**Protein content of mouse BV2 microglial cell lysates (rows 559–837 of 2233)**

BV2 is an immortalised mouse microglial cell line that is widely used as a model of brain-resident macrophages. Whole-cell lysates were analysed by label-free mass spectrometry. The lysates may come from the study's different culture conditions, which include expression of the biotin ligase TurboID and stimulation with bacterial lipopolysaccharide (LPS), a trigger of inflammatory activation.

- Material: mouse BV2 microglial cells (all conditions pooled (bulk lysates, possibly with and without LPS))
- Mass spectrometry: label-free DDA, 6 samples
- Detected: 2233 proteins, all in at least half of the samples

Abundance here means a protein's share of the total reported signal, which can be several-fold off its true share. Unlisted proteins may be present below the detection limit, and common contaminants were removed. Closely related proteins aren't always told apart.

gene	accession	protein_name	amount (%)	found_in
Mpp1	P70290	55 kDa erythrocyte membrane protein	0.032	6/6
Atp1a1	Q8VDN2	Sodium/potassium-transporting ATPase subunit alpha-1	0.032	6/6
Atp5f1c	Q91VR2	ATP synthase F(1) complex subunit gamma, mitochondrial	0.032	6/6
Iars1	Q8BU30	Isoleucine--tRNA ligase, cytoplasmic	0.032	6/6
Nedd8	P29595	Ubiquitin-like protein NEDD8	0.032	4/6
Tufm	Q8BFR5	Elongation factor Tu, mitochondrial	0.032	6/6
Aldh9a1	Q9JLJ2	4-trimethylaminobutyraldehyde dehydrogenase	0.032	6/6
Capza2	P47754	F-actin-capping protein subunit alpha-2	0.032	6/6
Rbmxl1/Rbmx	Q91VM5	RNA binding motif protein, X-linked-like-1	0.032	6/6
Asns	Q61024	Asparagine synthetase [glutamine-hydrolyzing]	0.032	6/6
Vps29	Q9QZ88	Vacuolar protein sorting-associated protein 29	0.032	6/6
Farsb	Q9WUA2	Phenylalanine--tRNA ligase beta subunit	0.032	6/6
Sord	Q64442	Sorbitol dehydrogenase	0.032	6/6
Napa	Q9DB05	Alpha-soluble NSF attachment protein	0.032	6/6
Psmd11	Q8BG32	26S proteasome non-ATPase regulatory subunit 11	0.032	6/6
Tpm4	Q6IRU2	Tropomyosin alpha-4 chain	0.031	6/6
Qars1	Q8BML9	Glutamine--tRNA ligase	0.031	6/6
Hnrnpll	Q921F4	Heterogeneous nuclear ribonucleoprotein L-like	0.031	6/6
Rbm8a	Q9CWZ3	RNA-binding protein 8A	0.031	6/6
Cbx3	P23198	Chromobox protein homolog 3	0.031	6/6
Pfkp	Q9WUA3	ATP-dependent 6-phosphofructokinase, platelet type	0.031	6/6
Eif5	P59325	Eukaryotic translation initiation factor 5	0.031	6/6
Txnrd1	Q9JMH6	Thioredoxin reductase 1, cytoplasmic	0.031	6/6
Strap	Q9Z1Z2	Serine-threonine kinase receptor-associated protein	0.031	6/6
Ubxn1	Q922Y1	UBX domain-containing protein 1	0.031	6/6
Psmc4	P54775	26S proteasome regulatory subunit 6B	0.031	6/6
Blmh	Q8R016	Bleomycin hydrolase	0.031	6/6
Cox6b1	P56391	Cytochrome c oxidase subunit 6B1	0.031	6/6
Psmd7	P26516	26S proteasome non-ATPase regulatory subunit 7	0.031	6/6
Magoh/Magohb	P61327	Protein mago nashi homolog	0.03	6/6
Mybbp1a	Q7TPV4	Myb-binding protein 1A	0.03	6/6
Nap1l4	Q78ZA7	Nucleosome assembly protein 1-like 4	0.03	6/6
Btf3l4	Q9CQH7	Transcription factor BTF3 homolog 4	0.03	6/6
Tnpo1	Q8BFY9	Transportin-1	0.03	6/6
Dhx9	O70133	ATP-dependent RNA helicase A	0.03	6/6
Gspt1	Q8R050	Eukaryotic peptide chain release factor GTP-binding subunit ERF3A	0.03	6/6
Gnai3	Q9DC51	Guanine nucleotide-binding protein G(i) subunit alpha-3	0.03	6/6
Myl12b/Myl9	Q3THE2	Myosin regulatory light chain 12B	0.03	6/6
Psmc3	O88685	26S proteasome regulatory subunit 6A	0.03	6/6
Pin4	Q9CWW6	Peptidyl-prolyl cis-trans isomerase NIMA-interacting 4	0.03	6/6
Kif5b	Q61768	Kinesin-1 heavy chain	0.03	6/6
Ube2d3/Ube2d2	P61079	Ubiquitin-conjugating enzyme E2 D3	0.03	6/6
Hars1	Q61035	Histidine--tRNA ligase, cytoplasmic	0.03	6/6
Ahcyl1	Q80SW1	S-adenosylhomocysteine hydrolase-like protein 1	0.029	6/6
Ddx39b	Q9Z1N5	Spliceosome RNA helicase Ddx39b	0.029	6/6
Eif3l	Q8QZY1	Eukaryotic translation initiation factor 3 subunit L	0.029	6/6
Psmb8	P28063	Proteasome subunit beta type-8	0.029	6/6
Ganab	Q8BHN3	Neutral alpha-glucosidase AB	0.029	6/6
Flnb	Q80X90	Filamin-B	0.029	6/6
Sgpl1	Q8R0X7	Sphingosine-1-phosphate lyase 1	0.029	6/6
Gnb1	P62874	Guanine nucleotide-binding protein G(I)/G(S)/G(T) subunit beta-1	0.029	6/6
Eif3e	P60229	Eukaryotic translation initiation factor 3 subunit E	0.029	6/6
Tmed10	Q9D1D4	Transmembrane emp24 domain-containing protein 10	0.029	6/6
Rtn3	Q9ES97	Reticulon-3	0.029	6/6
Vdac1	Q60932	Non-selective voltage-gated ion channel VDAC1	0.029	6/6
Yars1	Q91WQ3	Tyrosine--tRNA ligase, cytoplasmic	0.029	6/6
Psmd12	Q9D8W5	26S proteasome non-ATPase regulatory subunit 12	0.029	6/6
Nono	Q99K48	Non-POU domain-containing octamer-binding protein	0.029	6/6
Mat2a	Q3THS6	S-adenosylmethionine synthase isoform type-2	0.029	6/6
Api5	O35841	Apoptosis inhibitor 5	0.029	6/6
Dpp3	Q99KK7	Dipeptidyl peptidase 3	0.029	6/6
Adss1	P28650	Adenylosuccinate synthetase isozyme 1	0.029	6/6
Eif3f	Q9DCH4	Eukaryotic translation initiation factor 3 subunit F	0.029	6/6
Sarnp	Q9D1J3	SAP domain-containing ribonucleoprotein	0.029	6/6
Lamp2	P17047	Lysosome-associated membrane glycoprotein 2	0.029	6/6
Copb1	Q9JIF7	Coatomer subunit beta	0.028	6/6
Psmd3	P14685	26S proteasome non-ATPase regulatory subunit 3	0.028	6/6
Rab6a/Rab6b	P35279	Ras-related protein Rab-6A	0.028	6/6
Ssr4	Q62186	Translocon-associated protein subunit delta	0.028	6/6
Nasp	Q99MD9	Nuclear autoantigenic sperm protein	0.028	6/6
Trim28	Q62318	Transcription intermediary factor 1-beta	0.028	6/6
Dync1i2	O88487	Cytoplasmic dynein 1 intermediate chain 2	0.028	6/6
Ppp1r14b	Q62084	Protein phosphatase 1 regulatory subunit 14B	0.028	6/6
Galk1	Q9R0N0	Galactokinase	0.028	6/6
Rnpep	Q8VCT3	Aminopeptidase B	0.028	6/6
Nans	Q99J77	N-acetylneuraminate-9-phosphate synthase	0.028	6/6
Prps2	Q9CS42	Ribose-phosphate pyrophosphokinase 2	0.028	6/6
Rab5c	P35278	Ras-related protein Rab-5C	0.028	6/6
Txndc17	Q9CQM5	Thioredoxin domain-containing protein 17	0.028	6/6
Ube2i	P63280	SUMO-conjugating enzyme UBC9	0.028	6/6
Elob	P62869	Elongin-B	0.028	6/6
Adrm1	Q9JKV1	Proteasomal ubiquitin receptor ADRM1	0.028	6/6
Fh	P97807	Fumarate hydratase, mitochondrial	0.028	6/6
Elavl1	P70372	ELAV-like protein 1	0.028	6/6
Ncf2	O70145	Neutrophil cytosol factor 2	0.028	6/6
Acly	Q91V92	ATP-citrate synthase	0.028	6/6
Atp6v1f	Q9D1K2	V-type proton ATPase subunit F	0.028	6/6
Sdha	Q8K2B3	Succinate dehydrogenase [ubiquinone] flavoprotein subunit, mitochondrial	0.027	6/6
Prps1	Q9D7G0	Ribose-phosphate pyrophosphokinase 1	0.027	6/6
Dnajb11	Q99KV1	DnaJ homolog subfamily B member 11	0.027	6/6
Lsp1	P19973	Lymphocyte-specific protein 1	0.027	6/6
Atp2b1	G5E829	Plasma membrane calcium-transporting ATPase 1	0.027	6/6
Eif3c	Q8R1B4	Eukaryotic translation initiation factor 3 subunit C	0.027	6/6
Eif3h	Q91WK2	Eukaryotic translation initiation factor 3 subunit H	0.027	6/6
Cfb	Q3U925	Complement factor B	0.027	5/6
Mapre1	Q61166	Microtubule-associated protein RP/EB family member 1	0.027	6/6
Eif4a3	Q91VC3	Eukaryotic initiation factor 4A-III	0.027	6/6
Eif3d	O70194	Eukaryotic translation initiation factor 3 subunit D	0.027	6/6
Tubg2/Tubg1	Q8VCK3	Tubulin gamma-2 chain	0.027	6/6
Pak2	Q8CIN4	Serine/threonine-protein kinase PAK 2	0.026	6/6
Snrpb/Snrpn	P27048	Small nuclear ribonucleoprotein-associated protein B	0.026	6/6
Tra2b	P62996	Transformer-2 protein homolog beta	0.026	6/6
Psmc5	P62196	26S proteasome regulatory subunit 8	0.026	6/6
Cdv3	Q4VAA2	Protein CDV3	0.026	6/6
Paics	Q9DCL9	Bifunctional phosphoribosylaminoimidazole carboxylase/phosphoribosylaminoimidazole succinocarboxamide synthetase	0.026	6/6
Skp1	Q9WTX5	S-phase kinase-associated protein 1	0.026	6/6
Lman2	Q9DBH5	Vesicular integral-membrane protein VIP36	0.026	6/6
Vdac3	Q60931	Non-selective voltage-gated ion channel VDAC3	0.026	6/6
Ruvbl2	Q9WTM5	RuvB-like 2	0.026	6/6
Galm	Q8K157	Galactose mutarotase	0.026	6/6
Ddx17	Q501J6	Probable ATP-dependent RNA helicase DDX17	0.026	6/6
Dab2	P98078	Disabled homolog 2	0.026	6/6
Get3	O54984	ATPase GET3	0.026	6/6
Mvp	Q9EQK5	Major vault protein	0.026	6/6
Ola1	Q9CZ30	Obg-like ATPase 1	0.026	6/6
Eif3a	P23116	Eukaryotic translation initiation factor 3 subunit A	0.026	6/6
Psmc6	P62334	26S proteasome regulatory subunit 10B	0.026	6/6
Apoe	P08226	Apolipoprotein E	0.026	6/6
Ddx1	Q91VR5	ATP-dependent RNA helicase DDX1	0.026	6/6
Caprin1	Q60865	Caprin-1	0.026	6/6
Dhfr	P00375	Dihydrofolate reductase	0.026	6/6
Ctsl	P06797	Procathepsin L	0.026	6/6
Cmas	Q99KK2	N-acylneuraminate cytidylyltransferase	0.025	6/6
Etfb	Q9DCW4	Electron transfer flavoprotein subunit beta	0.025	6/6
Hcls1	P49710	Hematopoietic lineage cell-specific protein	0.025	6/6
Ephx1	Q9D379	Epoxide hydrolase 1	0.025	6/6
Scp2	P32020	Sterol carrier protein 2	0.025	6/6
Ap2b1	Q9DBG3	AP-2 complex subunit beta	0.025	6/6
Qdpr	Q8BVI4	Dihydropteridine reductase	0.025	6/6
Hsd17b12	O70503	Very-long-chain 3-oxoacyl-CoA reductase	0.025	6/6
Ppp2cb/Ppp2ca	P62715	Serine/threonine-protein phosphatase 2A catalytic subunit beta isoform	0.025	6/6
Snrpa	Q62189	U1 small nuclear ribonucleoprotein A	0.025	6/6
Ptgr1	Q91YR9	Prostaglandin reductase 1	0.025	6/6
Arf4	P61750	ADP-ribosylation factor 4	0.025	6/6
Dusp3	Q9D7X3	Dual specificity protein phosphatase 3	0.025	6/6
Matr3	Q8K310	Matrin-3	0.025	6/6
Coro1c	Q9WUM4	Coronin-1C	0.025	6/6
Arl8a	Q8VEH3	ADP-ribosylation factor-like protein 8A	0.025	6/6
Marcks	P26645	Myristoylated alanine-rich C-kinase substrate	0.025	6/6
Septin2	P42208	Septin-2	0.025	6/6
Csde1	Q91W50	Cold shock domain-containing protein E1	0.025	6/6
Anpep	P97449	Aminopeptidase N	0.025	6/6
Dync1li2	Q6PDL0	Cytoplasmic dynein 1 light intermediate chain 2	0.025	6/6
Gclm	O09172	Glutamate--cysteine ligase regulatory subunit	0.025	6/6
Uqcrh	P99028	Cytochrome b-c1 complex subunit 6, mitochondrial	0.025	6/6
Larp4	Q8BWW4	La-related protein 4	0.025	6/6
Tmed9	Q99KF1	Transmembrane emp24 domain-containing protein 9	0.025	6/6
Uchl3/Uchl4	Q9JKB1	Ubiquitin carboxyl-terminal hydrolase isozyme L3	0.025	6/6
Mcts1/Mcts2	Q9DB27	Malignant T-cell-amplified sequence 1	0.025	6/6
Dnaja2	Q9QYJ0	DnaJ homolog subfamily A member 2	0.024	6/6
Timm8a1	Q9WVA2	Mitochondrial import inner membrane translocase subunit Tim8 A	0.024	6/6
Idh3b	Q91VA7	Isocitrate dehydrogenase	0.024	6/6
Timm13	P62075	Mitochondrial import inner membrane translocase subunit Tim13	0.024	6/6
Glud1	P26443	Glutamate dehydrogenase 1, mitochondrial	0.024	6/6
Cad	B2RQC6	Multifunctional protein CAD	0.024	6/6
Por	P37040	NADPH--cytochrome P450 reductase	0.024	6/6
Dhx15	O35286	ATP-dependent RNA helicase DHX15	0.024	6/6
Ogfr	Q99PG2	Opioid growth factor receptor	0.024	6/6
Ppp2r2a	Q6P1F6	Serine/threonine-protein phosphatase 2A 55 kDa regulatory subunit B alpha isoform	0.024	6/6
Dync1li1	Q8R1Q8	Cytoplasmic dynein 1 light intermediate chain 1	0.024	6/6
Nherf1	P70441	Na(+)/H(+) exchange regulatory cofactor NHE-RF1	0.024	6/6
Rps25	P62852	Small ribosomal subunit protein eS25	0.024	6/6
Prmt1	Q9JIF0	Protein arginine N-methyltransferase 1	0.024	6/6
Vps26a	P40336	Vacuolar protein sorting-associated protein 26A	0.024	6/6
Uqcrc2	Q9DB77	Cytochrome b-c1 complex subunit 2, mitochondrial	0.024	6/6
Sae1	Q9R1T2	SUMO-activating enzyme subunit 1	0.024	6/6
Chd4	Q6PDQ2	Chromodomain-helicase-DNA-binding protein 4	0.024	6/6
Cnpy2	Q9QXT0	Protein canopy homolog 2	0.024	6/6
Hsph1	Q61699	Heat shock protein 105 kDa	0.024	6/6
Psmd8	Q9CX56	26S proteasome non-ATPase regulatory subunit 8	0.024	6/6
Atp1b3	P97370	Sodium/potassium-transporting ATPase subunit beta-3	0.024	6/6
Rps23	P62267	Small ribosomal subunit protein uS12	0.024	6/6
Lsm8	Q6ZWM4	U6 snRNA-associated Sm-like protein LSm8	0.023	6/6
Gsr	P47791	Glutathione reductase, mitochondrial	0.023	6/6
Cox5a	P12787	Cytochrome c oxidase subunit 5A, mitochondrial	0.023	6/6
Npepps	Q11011	Puromycin-sensitive aminopeptidase	0.023	6/6
Stt3a	P46978	Dolichyl-diphosphooligosaccharide--protein glycosyltransferase subunit STT3A	0.023	6/6
Cmpk1	Q9DBP5	UMP-CMP kinase	0.023	6/6
Bid	P70444	BH3-interacting domain death agonist	0.023	5/6
Cog3	Q8CI04	Conserved oligomeric Golgi complex subunit 3	0.023	6/6
Dbnl	Q62418	Drebrin-like protein	0.023	6/6
Rbbp4	Q60972	Histone-binding protein RBBP4	0.023	6/6
Casp3	P70677	Caspase-3	0.023	6/6
Rad23b	P54728	UV excision repair protein RAD23 homolog B	0.023	6/6
Adss2	P46664	Adenylosuccinate synthetase isozyme 2	0.023	6/6
Uqcrfs1	Q9CR68	Cytochrome b-c1 complex subunit Rieske, mitochondrial	0.023	6/6
Grb2	Q60631	Growth factor receptor-bound protein 2	0.023	6/6
Uqcrc1	Q9CZ13	Cytochrome b-c1 complex subunit 1, mitochondrial	0.023	6/6
Sf3b3	Q921M3	Splicing factor 3B subunit 3	0.023	6/6
Dnajc8	Q6NZB0	DnaJ homolog subfamily C member 8	0.023	6/6
Bcap29	Q61334	B-cell receptor-associated protein 29	0.023	6/6
Atp6v1d	P57746	V-type proton ATPase subunit D	0.023	6/6
Septin11	Q8C1B7	Septin-11	0.022	6/6
Psmd14	O35593	26S proteasome non-ATPase regulatory subunit 14	0.022	6/6
Puf60	Q3UEB3	Poly(U)-binding-splicing factor PUF60	0.022	6/6
Srsf5	O35326	Serine/arginine-rich splicing factor 5	0.022	6/6
Sec23ip	Q6NZC7	SEC23-interacting protein	0.022	6/6
Adsl	P54822	Adenylosuccinate lyase	0.022	6/6
Denr	Q9CQJ6	Density-regulated protein	0.022	6/6
Dynlrb1	P62627	Dynein light chain roadblock-type 1	0.022	6/6
Adgre1	Q61549	Adhesion G protein-coupled receptor E1	0.022	6/6
Ubap2l	Q80X50	Ubiquitin-associated protein 2-like	0.022	6/6
Mt1	P02802	Metallothionein-1	0.022	6/6
Csrp1	P97315	Cysteine and glycine-rich protein 1	0.022	6/6
Glod4	Q9CPV4	Glyoxalase domain-containing protein 4	0.022	6/6
Hnrnpdl	Q9Z130	Heterogeneous nuclear ribonucleoprotein D-like	0.022	6/6
Actn1	Q7TPR4	Alpha-actinin-1	0.022	6/6
Rcc1	Q8VE37	Regulator of chromosome condensation	0.022	6/6
Mindy1	Q76LS9	Ubiquitin carboxyl-terminal hydrolase MINDY-1	0.022	6/6
Wdr77	Q99J09	Methylosome protein WDR77	0.022	6/6
Eef1e1	Q9D1M4	Eukaryotic translation elongation factor 1 epsilon-1	0.022	6/6
Pbdc1	Q9D0B6	Protein PBDC1	0.022	6/6
Lsm3	P62311	U6 snRNA-associated Sm-like protein LSm3	0.022	6/6
Snrpa1	P57784	U2 small nuclear ribonucleoprotein A'	0.022	6/6
Abcf1	Q6P542	ATP-binding cassette sub-family F member 1	0.022	6/6
Cbr1	P48758	Carbonyl reductase [NADPH] 1	0.022	6/6
Vcl	Q64727	Vinculin	0.022	6/6
Fen1	P39749	Flap endonuclease 1	0.022	6/6
Plaa	P27612	Phospholipase A-2-activating protein	0.022	6/6
Cpne1	Q8C166	Copine-1	0.022	6/6
Eif2a	Q8BJW6	Eukaryotic translation initiation factor 2A	0.022	6/6
Sec61a1/Sec61a2	P61620	Protein transport protein Sec61 subunit alpha isoform 1	0.021	6/6
Isyna1	Q9JHU9	Inositol-3-phosphate synthase 1	0.021	6/6
Rrm1	P07742	Ribonucleoside-diphosphate reductase large subunit	0.021	6/6
Mrpl12	Q9DB15	Large ribosomal subunit protein bL12m	0.021	6/6
Etfa	Q99LC5	Electron transfer flavoprotein subunit alpha, mitochondrial	0.021	6/6
Nudt21	Q9CQF3	Cleavage and polyadenylation specificity factor subunit 5	0.021	6/6
Ufm1	P61961	Ubiquitin-fold modifier 1	0.021	6/6
Bzw2	Q91VK1	eIF5-mimic protein 1	0.021	6/6
Atp5po	Q9DB20	ATP synthase peripheral stalk subunit OSCP, mitochondrial	0.021	6/6
Septin7	O55131	Septin-7	0.021	6/6
Nucb1	Q02819	Nucleobindin-1	0.021	6/6
Sf1	Q64213	Splicing factor 1	0.021	6/6
Rtn4	Q99P72	Reticulon-4	0.021	6/6
Bin2	D3Z6Q9	Bridging integrator 2	0.021	6/6
Hk2	O08528	Hexokinase-2	0.021	6/6
Bin1	O08539	Myc box-dependent-interacting protein 1	0.021	6/6
Pfdn2	O70591	Prefoldin subunit 2	0.021	6/6
Sf3b1	Q99NB9	Splicing factor 3B subunit 1	0.021	6/6
Cse1l	Q9ERK4	Exportin-2	0.021	6/6
Arpp19	P56212	cAMP-regulated phosphoprotein 19	0.021	6/6
Sugt1	Q9CX34	Protein SGT1 homolog	0.021	6/6
Pabpn1	Q8CCS6	Polyadenylate-binding protein 2	0.021	6/6
Hdlbp	Q8VDJ3	Vigilin	0.021	6/6
Hsd17b10	O08756	3-hydroxyacyl-CoA dehydrogenase type-2	0.021	6/6
Plec	Q9QXS1	Plectin	0.021	6/6
P4ha1	Q60715	Prolyl 4-hydroxylase subunit alpha-1	0.021	6/6
Acadm	P45952	Medium-chain specific acyl-CoA dehydrogenase, mitochondrial	0.021	6/6
Anxa7	Q07076	Annexin A7	0.021	6/6
Mars1	Q68FL6	Methionine--tRNA ligase, cytoplasmic	0.021	6/6
Lpxn	Q99N69	Leupaxin	0.021	6/6
Uchl5	Q9WUP7	Ubiquitin carboxyl-terminal hydrolase isozyme L5	0.021	6/6
Copb2	O55029	Coatomer subunit beta'	0.021	6/6
Eif3k	Q9DBZ5	Eukaryotic translation initiation factor 3 subunit K	0.021	6/6
Ifit3	Q64345	Interferon-induced protein with tetratricopeptide repeats 3	0.021	6/6
Psmd10	Q9Z2X2	26S proteasome non-ATPase regulatory subunit 10	0.02	6/6
Vamp8	O70404	Vesicle-associated membrane protein 8	0.02	6/6
Flnc	Q8VHX6	Filamin-C	0.02	6/6
Atp5pb	Q9CQQ7	ATP synthase peripheral stalk subunit b, mitochondrial	0.02	6/6
Vps4b	P46467	Vacuolar protein sorting-associated protein 4B	0.02	6/6
Copz1	P61924	Coatomer subunit zeta-1	0.02	6/6
Txndc5	Q91W90	Thioredoxin domain-containing protein 5	0.02	6/6
Itpa	Q9D892	Inosine triphosphate pyrophosphatase	0.02	6/6
Tes	P47226	Testin	0.02	6/6
Rbm39	Q8VH51	RNA-binding protein 39	0.02	6/6
Hadha	Q8BMS1	Trifunctional enzyme subunit alpha, mitochondrial	0.02	6/6
Gfpt1	P47856	Glutamine--fructose-6-phosphate aminotransferase [isomerizing] 1	0.02	6/6
Gmps	Q3THK7	GMP synthase [glutamine-hydrolyzing]	0.02	6/6
Ddx6	P54823	Probable ATP-dependent RNA helicase DDX6	0.02	6/6
Ube2k	P61087	Ubiquitin-conjugating enzyme E2 K	0.02	6/6
Ehd4	Q9EQP2	EH domain-containing protein 4	0.02	6/6
Ddah1	Q9CWS0	N(G),N(G)-dimethylarginine dimethylaminohydrolase 1	0.02	6/6
Ftl1	P29391	Ferritin light chain 1	0.02	6/6
Eftud2	O08810	116 kDa U5 small nuclear ribonucleoprotein component	0.02	6/6
Fkbp11	Q9D1M7	Peptidyl-prolyl cis-trans isomerase FKBP11	0.02	6/6
Tpp1	O89023	Tripeptidyl-peptidase 1	0.02	6/6
Vps13c	Q8BX70	Intermembrane lipid transfer protein VPS13C	0.02	6/6
Acot7	Q91V12	Cytosolic acyl coenzyme A thioester hydrolase	0.02	6/6
Marf1	Q8BJ34	Meiosis regulator and mRNA stability factor 1	0.02	6/6